Plasma metabolites in stage 2 breast cancer versus healthy women by LC-MS

Plasma from women with stage 2 breast cancer, in which the tumour is larger or has reached a few nearby lymph nodes, was compared with plasma from women without cancer. Reversed-phase liquid chromatography–time-of-flight mass spectrometry was used to measure circulating small molecules.

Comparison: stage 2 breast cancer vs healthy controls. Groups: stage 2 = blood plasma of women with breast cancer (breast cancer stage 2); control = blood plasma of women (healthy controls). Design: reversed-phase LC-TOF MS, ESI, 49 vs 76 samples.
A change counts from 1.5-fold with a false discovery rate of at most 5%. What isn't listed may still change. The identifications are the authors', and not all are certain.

Of 92 compounds tested, 2 were higher and 2 lower in “stage 2” than in “control”.

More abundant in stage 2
Compound,Fold,Replicates agreeing,q
3-Indolepropionic acid,1.8-fold,40/49,0.001
CAR 10:0,1.6-fold,37/49,0.01

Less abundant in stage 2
Molecule,Fold,Replicates agreeing,q
Glycerophosphocholine,3-fold,44/49,2e-21
Phenyllactic acid,1.5-fold,47/47,2e-06

Glycerophosphocholine, a product of phosphatidylcholine turnover, was about threefold lower in patients. 3-Indolepropionic acid, which gut bacteria make from tryptophan, was higher. Patients and controls may differ in age, diet or sample handling, and these differences cannot be separated from disease.